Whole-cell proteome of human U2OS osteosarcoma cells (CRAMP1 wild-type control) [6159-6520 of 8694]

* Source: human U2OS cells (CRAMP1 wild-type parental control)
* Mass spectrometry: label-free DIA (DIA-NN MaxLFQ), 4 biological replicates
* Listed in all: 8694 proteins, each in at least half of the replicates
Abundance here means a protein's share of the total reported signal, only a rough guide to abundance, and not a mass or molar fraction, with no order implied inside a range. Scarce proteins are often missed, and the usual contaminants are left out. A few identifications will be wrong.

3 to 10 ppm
ATP-binding cassette sub-family A member 2 (ABCA2); (Lyso)-N-acylphosphatidylethanolamine lipase (ABHD4); Monoacylglycerol lipase ABHD6 (ABHD6); 1-aminocyclopropane-1-carboxylate synthase-like protein 1 (ACCS); Actin-related protein 6 (ACTR6); Disintegrin and metalloproteinase domain-containing protein 15 (ADAM15); tRNA-specific adenosine deaminase 1 (ADAT1); Adhesion G protein-coupled receptor L1 (ADGRL1); Zinc finger protein AEBP2 (AEBP2); Actin filament-associated protein 1 (AFAP1); Cytosolic carboxypeptidase 1 (AGTPBP1).
LIM domain-containing protein ajuba (AJUBA); Akirin-2 (AKIRIN2); 5-aminolevulinate synthase, non-specific, mitochondrial (ALAS1); Mitochondrial 10-formyltetrahydrofolate dehydrogenase (ALDH1L2); S-adenosylmethionine decarboxylase proenzyme (AMD1); AMMECR1-like protein (AMMECR1L); Ankyrin repeat and MYND domain-containing protein 2 (ANKMY2); Ankyrin repeat domain-containing protein 39 (ANKRD39); Serine/threonine-protein phosphatase 6 regulatory ankyrin repeat subunit B (ANKRD44); Anthrax toxin receptor 1 (ANTXR1); Apolipoprotein E (APOE).
Amyloid protein-binding protein 2 (APPBP2); Brefeldin A-inhibited guanine nucleotide-exchange protein 3 (ARFGEF3); Rho GTPase-activating protein 10 (ARHGAP10); Rho GTPase-activating protein 23 (ARHGAP23); Rho GTPase-activating protein 28 (ARHGAP28); Rho guanine nucleotide exchange factor 17 (ARHGEF17); AT-rich interactive domain-containing protein 5B (ARID5B); E3 ubiquitin-protein ligase ARIH1 (ARIH1); Arrestin domain-containing protein 1 (ARRDC1); ATPase family AAA domain-containing protein 5 (ATAD5); Polyamine-transporting ATPase 13A2 (ATP13A2).
BBSome complex member BBS7 (BBS7); B-cell lymphoma 3 protein (BCL3); BEN domain-containing protein 3 (BEND3); Bone morphogenetic protein 5 (BMP5); Bisphosphoglycerate mutase (BPGM); Breast cancer type 1 susceptibility protein (BRCA1); Bromodomain-containing protein 3 (BRD3); BRI3-binding protein (BRI3BP); Breast cancer metastasis-suppressor 1 (BRMS1); Butyrophilin subfamily 3 member A2 (BTN3A2); C2 calcium-dependent domain-containing protein 4C (C2CD4C).
Mitochondrial protein C2orf69 (C2orf69); Uncharacterized protein C5orf34 (C5orf34); Uncharacterized protein C6orf47 (C6orf47); Uncharacterized protein C9orf40 (C9orf40); Calcium-binding and coiled-coil domain-containing protein 2 (CALCOCO2); Caspase recruitment domain-containing protein 11 (CARD11); Chromobox protein homolog 7 (CBX7); Coiled-coil domain-containing protein 85B (CCDC85B); G1/S-specific cyclin-E1 (CCNE1); M-phase inducer phosphatase 2 (CDC25B); Serine/threonine-protein kinase MRCK gamma (CDC42BPG).
Sororin (CDCA5); Cyclin-dependent kinase 18 (CDK18); CDKN2AIP N-terminal-like protein (CDKN2AIPNL); Phosphatidate cytidylyltransferase 2 (CDS2); Cadherin EGF LAG seven-pass G-type receptor 2 (CELSR2); Centromere protein F (CENPF); Centromere protein U (CENPU); Centrosomal protein of 112 kDa (CEP112); Centrosome-associated protein 350 (CEP350); Cyclic GMP-AMP synthase (CGAS); Chromodomain-helicase-DNA-binding protein 2 (CHD2).
Cholinephosphotransferase 1 (CHPT1); Carbohydrate sulfotransferase 14 (CHST14); Cytoskeleton-associated protein 2-like (CKAP2L); Claudin domain-containing protein 1 (CLDND1); Dual specificity protein kinase CLK1 (CLK1); Calmin (CLMN); Circadian locomoter output cycles protein kaput (CLOCK); Calsyntenin-1 (CLSTN1); Cordon-bleu protein-like 1 (COBLL1); Protein disulfide isomerase CRELD1 (CRELD1); Alpha-catulin (CTNNAL1).
CUE domain-containing protein 1 (CUEDC1); Pre-mRNA-splicing factor CWC25 homolog (CWC25); Cytochrome P450 7B1 (CYP7B1); Cytohesin-3 (CYTH3); DDB1- and CUL4-associated factor 12 (DCAF12); DDB1- and CUL4-associated factor 12-like protein 1 (DCAF12L1); DDB1- and CUL4-associated factor 4 (DCAF4); Protocadherin-16 (DCHS1); Putative ATP-dependent DNA helicase DDX12 (DDX12P); Diacylglycerol kinase eta (DGKH); Distal membrane-arm assembly complex protein 2 (DMAC2).
UDP-N-acetylglucosamine--dolichyl-phosphate N-acetylglucosaminephosphotransferase (DPAGT1); tRNA-uridine aminocarboxypropyltransferase 2 (DTWD2); tRNA-dihydrouridine(16/17) synthase [NAD(P)(+)]-like (DUS1L); Segment polarity protein dishevelled homolog DVL-3 (DVL3); Transcription factor E2F6 (E2F6); Enoyl-CoA hydratase domain-containing protein 3, mitochondrial (ECHDC3); EEF1A lysine methyltransferase 4 (EEF1AKMT4); Eukaryotic elongation factor 2 kinase (EEF2K); Egl nine homolog 1 (EGLN1); Histone-lysine N-methyltransferase EHMT2 (EHMT2); Eukaryotic translation initiation factor 2-alpha kinase 1 (EIF2AK1).
Zinc phosphodiesterase ELAC protein 1 (ELAC1); ELAV-like protein 2 (ELAVL2); Endoglin (ENG); ESF1 homolog (ESF1); Histone-lysine N-methyltransferase EZH2 (EZH2); Protein FAM185A (FAM185A); F-box only protein 33 (FBXO33); F-box only protein 4 (FBXO4); F-box only protein 42 (FBXO42); F-box/WD repeat-containing protein 9 (FBXW9); Ferry endosomal RAB5 effector complex subunit 3 (FERRY3).
FHF complex subunit HOOK interacting protein 2A (FHIP2A); FAD-dependent oxidoreductase domain-containing protein 2 (FOXRED2); GAS2-like protein 3 (GAS2L3); Growth arrest-specific protein 6 (GAS6); 2-amino-3-ketobutyrate coenzyme A ligase, mitochondrial (GCAT); Flap endonuclease GEN homolog 1 (GEN1); GRB10-interacting GYF protein 1 (GIGYF1); mRNA export factor GLE1 (GLE1); Glycerate kinase (GLYCTK); Vasculin (GPBP1); Vasculin-like protein 1 (GPBP1L1).
Glypican-4 (GPC4); G protein-regulated inducer of neurite outgrowth 1 (GPRIN1); G protein pathway suppressor 2 (GPS2); Protein Aster-A (GRAMD1A); GTP-binding protein 2 (GTPBP2); 5-taurinomethyluridine-[tRNA] synthase subunit GTPB3, mitochondrial (GTPBP3); Intracellular hyaluronan-binding protein 4 (HABP4); Guanosine-3',5'-bis(diphosphate) 3'-pyrophosphohydrolase MESH1 (HDDC3); E3 ubiquitin-protein ligase HECW1 (HECW1); Protein HIRA (HIRA); BLOC-2 complex member HPS3 (HPS3).
BLOC-3 complex member HPS4 (HPS4); HSPB1-associated protein 1 (HSPBAP1); ICOS ligand (ICOSLG); Interferon-induced transmembrane protein 3 (IFITM3); Interleukin-27 receptor subunit alpha (IL27RA); Mitochondrial inner membrane protease subunit 2 (IMMP2L); Inner centromere protein (INCENP); Chromatin-remodeling ATPase INO80 (INO80); IQ calmodulin-binding motif-containing protein 1 (IQCB1); Interferon regulatory factor 2 (IRF2); Iron-sulfur cluster assembly 1 homolog, mitochondrial (ISCA1).
Inositol-trisphosphate 3-kinase C (ITPKC); Inositol 1,4,5-trisphosphate-gated calcium channel ITPR3 (ITPR3); Inositol 1,4,5-trisphosphate receptor-interacting protein-like 2 (ITPRIPL2); Protein Jade-3 (JADE3); Kelch repeat and BTB domain-containing protein 11 (KBTBD11); Inward rectifier potassium channel 16 (KCNJ16); Intermediate conductance calcium-activated potassium channel protein 4 (KCNN4); BTB/POZ domain-containing protein KCTD2 (KCTD2); Lysine-specific demethylase 5A (KDM5A); Kinesin-like protein KIF1A (KIF1A); Kinesin-like protein KIF1C (KIF1C).
Kinesin-like protein KIFC3 (KIFC3); Kelch-like protein 12 (KLHL12); Histone-lysine N-methyltransferase 2B (KMT2B); KICSTOR complex protein kaptin (KPTN); LINE-1 retrotransposable element ORF1 protein (L1RE1); Lethal(3)malignant brain tumor-like protein 2 (L3MBTL2); Linker for activation of T-cells family member 2 (LAT2); Layilin (LAYN); LIM domain-containing protein 1 (LIMD1); Phosphatidate phosphatase LPIN2 (LPIN2); Cell growth-regulating nucleolar protein (LYAR).
Leucine-zipper-like transcriptional regulator 1 (LZTR1); MAP kinase-activating death domain protein (MADD); Mitochondrial assembly of ribosomal large subunit protein 1 (MALSU1); MAP7 domain-containing protein 3 (MAP7D3); Mitogen-activated protein kinase 9 (MAPK9); Microtubule-associated serine/threonine-protein kinase 2 (MAST2); Methyl-CpG-binding domain protein 2 (MBD2); Membrane-bound glycerophospholipid O-acyltransferase 2 (MBOAT2); Colorectal mutant cancer protein (MCC); Mediator of RNA polymerase II transcription subunit 26 (MED26); Mediator of RNA polymerase II transcription subunit 9 (MED9).
Uroporphyrinogen-III synthase (Mgu); Misshapen-like kinase 1 (MINK1); MIT domain-containing protein 1 (MITD1); Protein AF-17 (MLLT6); Matrix metalloproteinase-9 (MMP9); MOB kinase activator 3A (MOB3A); DBH-like monooxygenase protein 1 (MOXD1); Myb/SANT-like DNA-binding domain-containing protein 2 (MSANTD2); RNA-binding protein Musashi homolog 1 (MSI1); Mitochondrial amidoxime-reducing component 1 (MTARC1); Mitochondrial amidoxime reducing component 2 (MTARC2).
Metal regulatory transcription factor 1 (MTF1); Methionyl-tRNA formyltransferase, mitochondrial (MTFMT); Translation initiation factor IF-3, mitochondrial (MTIF3); Metaxin-3 (MTX3); Unconventional myosin-XVIIIb (MYO18B); Nuclear apoptosis-inducing factor 1 (NAIF1); Nucleosome assembly protein 1-like 5 (NAP1L5); Neuron navigator 1 (NAV1); Neurobeachin-like protein 1 (NBEAL1); Nuclear receptor coactivator 4 (NCOA4); Nectin-3 (NECTIN3).
Endonuclease 8-like 3 (NEIL3); NHS-like protein 2 (NHSL2); Nidogen-1 (NID1); Noggin (NOG); Nucleolar protein 12 (NOL12); Nucleolar protein 4-like (NOL4L); Probable aminopeptidase NPEPL1 (NPEPL1); Oxysterols receptor LXR-beta (NR1H2); COUP transcription factor 2 (NR2F2); NEDD8 ultimate buster 1 (NUB1); Bis(5'-nucleosyl)-tetraphosphatase [asymmetrical] (NUDT2).
Occludin (OCLN); Phosphofurin acidic cluster sorting protein 2 (PACS2); Protocadherin beta-5 (PCDHB5); Paternally-expressed gene 3 protein (PEG3); Peroxisome biogenesis factor 10 (PEX10); Peroxisome assembly protein 12 (PEX12); Peroxisome assembly protein 26 (PEX26); Phosphatase and actin regulator 2 (PHACTR2); Polyhomeotic-like protein 3 (PHC3); 5-phosphohydroxy-L-lysine phospho-lyase (PHYKPL); Phosphatidylinositol N-acetylglucosaminyltransferase subunit A (PIGA).
Phosphatidylinositol 4-phosphate 3-kinase C2 domain-containing subunit beta (PIK3C2B); Phosphatidylinositol 4,5-bisphosphate 3-kinase catalytic subunit beta isoform (PIK3CB); Phosphatidylinositol 4-phosphate 5-kinase type-1 gamma (PIP5K1C); PI-PLC X domain-containing protein 3 (PLCXD3); Phospholipase D1 (PLD1); Pleckstrin homology domain-containing family A member 1 (PLEKHA1); Puratrophin-1 (PLEKHG4); Phospholipid scramblase 4 (PLSCR4); Paraneoplastic antigen Ma1 (PNMA1); Paraneoplastic antigen Ma2 (PNMA2); Calcium-independent phospholipase A2-gamma (PNPLA8).
DNA-directed RNA polymerase II subunit GRINL1A (POLR2M); DNA-directed RNA polymerase III subunit RPC5 (POLR3E); Liprin-alpha-3 (PPFIA3); Protein phosphatase 1 regulatory subunit 12C (PPP1R12C); Protein regulator of cytokinesis 1 (PRC1); Phosphatidylinositol 3,4,5-trisphosphate-dependent Rac exchanger 1 protein (PREX1); Protein arginine N-methyltransferase 9 (PRMT9); Protein PRR14L (PRR14L); Proteasome assembly chaperone 4 (PSMG4); Tyrosine-protein phosphatase non-receptor type 9 (PTPN9); Ras-related protein Rab-15 (RAB15).
Ras-related protein Rab-7L1 (RAB29); Ras-related protein Rab-2B (RAB2B); Rab-3A-interacting protein (RAB3IP); RAD51-associated protein 1 (RAD51AP1); DNA repair and recombination protein RAD54B (RAD54B); RB1-inducible coiled-coil protein 1 (RB1CC1); Retinoblastoma-like protein 2 (RBL2); RNA-binding motif, single-stranded-interacting protein 3 (RBMS3); RNA binding motif protein, X-linked-like-1 (RBMXL1); Calcipressin-1 (RCAN1); ATP-dependent DNA helicase Q5 (RECQL5).
Rho-related GTP-binding protein RhoF (RHOF); Rhophilin-1 (RHPN1); RILP-like protein 1 (RILPL1); 2-5A-dependent ribonuclease (RNASEL); RING finger protein 11 (RNF11); E3 ubiquitin-protein ligase RNF166 (RNF166); E3 ubiquitin-protein ligase RNFT1 (RNFT1); RNA polymerase I-specific transcription initiation factor RRN3 (RRN3); Ribosome biogenesis regulatory protein homolog (RRS1); RING finger and SPRY domain-containing protein 1 (RSPRY1); RUN domain-containing protein 1 (RUNDC1).
RWD domain-containing protein 4 (RWDD4); RING1 and YY1-binding protein (RYBP); Protein S100-A8 (S100A8); Spindle assembly abnormal protein 6 homolog (SASS6); DNA-binding protein SATB2 (SATB2); Splicing factor, arginine/serine-rich 19 (SCAF1); Protein-associating with the carboxyl-terminal domain of ezrin (SCYL3); Syndecan-4 (SDC4); Epimerase family protein SDR39U1 (SDR39U1); Pigment epithelium-derived factor (SERPINF1); Histone-lysine N-methyltransferase SETD1B (SETD1B).
SET domain-containing protein 9 (SETD9); Swi5-dependent recombination DNA repair protein 1 homolog (SFR1); Sphingosine-1-phosphate phosphatase 1 (SGPP1); SH3 domain-binding protein 2 (SH3BP2); SH2 domain-containing adapter protein B (SHB); Nucleotide exchange factor SIL1 (SIL1); Paired amphipathic helix protein Sin3b (SIN3B); NAD-dependent protein deacetylase sirtuin-3, mitochondrial (SIRT3); NAD-dependent protein deacylase sirtuin-5, mitochondrial (SIRT5); NAD-dependent protein deacylase sirtuin-6 (SIRT6); NAD-dependent protein deacetylase sirtuin-7 (SIRT7).
Spindle and kinetochore-associated protein 2 (SKA2); Monocarboxylate transporter 4 (SLC16A3); Peroxisomal membrane protein PMP34 (SLC25A17); Equilibrative nucleoside transporter 3 (SLC29A3); Solute carrier family 41 member 3 (SLC41A3); Sodium/hydrogen exchanger 1 (SLC9A1); Structure-specific endonuclease subunit SLX4 (SLX4); Structural maintenance of chromosomes protein 5 (SMC5); E3 ubiquitin-protein ligase SMURF2 (SMURF2); snRNA-activating protein complex subunit 4 (SNAPC4); Beta-synuclein (SNCB).
Sorting nexin-21 (SNX21); Sortilin-related receptor (SORL1); Transcription factor Sp2 (SP2); START domain-containing protein 10 (STARD10); Syntaxin-6 (STX6); Synaptotagmin-like protein 4 (SYTL4); KICSTOR complex protein SZT2 (SZT2); TBC1 domain family member 12 (TBC1D12); TBC1 domain family member 22B (TBC1D22B); TBC1 domain family member 7 (TBC1D7); Tubulin-specific chaperone cofactor E-like protein (TBCEL).
Transcription factor 4 (TCF4); Transcriptional enhancer factor TEF-3 (TEAD4); Translation machinery-associated protein 16 (TMA16); Transmembrane protein 106B (TMEM106B); Transmembrane protein 134 (TMEM134); Transmembrane protein 186 (TMEM186); Membralin (TMEM259); TRAF2 and NCK-interacting protein kinase (TNIK); Poly [ADP-ribose] polymerase tankyrase-1 (TNKS); TOM1-like protein 2 (TOM1L2); E3 ubiquitin-protein ligase Topors (TOPORS).
Zinc finger protein RFP (TRIM27); E3 ubiquitin-protein ligase TRIM37 (TRIM37); E3 ubiquitin-protein ligase TRIM58 (TRIM58); E3 ubiquitin-protein ligase TRIM68 (TRIM68); tRNA (guanine(10)-N(2))-methyltransferase TRMT11 (TRMT11); tRNA:m(4)X modification enzyme TRM13 homolog (TRMT13); Transient receptor potential cation channel subfamily M member 4 (TRPM4); tRNA-splicing endonuclease subunit Sen2 (TSEN2); Transcription termination factor 1 (TTF1); S-adenosyl-L-methionine-dependent tRNA 4-demethylwyosine synthase TYW1 (TYW1); Ubiquitin-associated domain-containing protein 2 (UBAC2).
Ubiquitin-associated and SH3 domain-containing protein A (UBASH3A); Ubiquitin-conjugating enzyme E2 G1 (UBE2G1); Ubiquitin-conjugating enzyme E2 J2 (UBE2J2); Protein unc-13 homolog B (UNC13B); Ubiquitin carboxyl-terminal hydrolase 42 (USP42); USP6 N-terminal-like protein (USP6NL); UV radiation resistance-associated gene protein (UVRAG); Vasorin (VASN); von Hippel-Lindau disease tumor suppressor (VHL); Vacuolar ATPase assembly protein VMA22 (VMA22); Vacuolar protein sorting-associated protein 54 (VPS54).
WD repeat-containing protein 20 (WDR20); WD repeat-containing protein 62 (WDR62); Wee1-like protein kinase (WEE1); DNA repair protein complementing XP-A cells (XPA); Carbohydrate deacetylase (YDJC); Zinc finger and BTB domain-containing protein 11 (ZBTB11); Zinc finger and BTB domain-containing protein 5 (ZBTB5); Palmitoyltransferase ZDHHC20 (ZDHHC20); Palmitoyltransferase ZDHHC8 (ZDHHC8); AN1-type zinc finger protein 2B (ZFAND2B); mRNA decay activator protein ZFP36L2 (ZFP36L2).
Zinc finger protein 169 (ZNF169); Zinc finger protein 239 (ZNF239); Zinc finger protein 277 (ZNF277); Zinc finger protein 362 (ZNF362); Zinc finger protein 654 (ZNF654); Zinc finger protein 668 (ZNF668); Zinc finger protein 768 (ZNF768); Zinc finger protein 827 (ZNF827); Box C/D snoRNA protein 1 (ZNHIT6); Zinc finger and SCAN domain-containing protein 26 (ZSCAN26).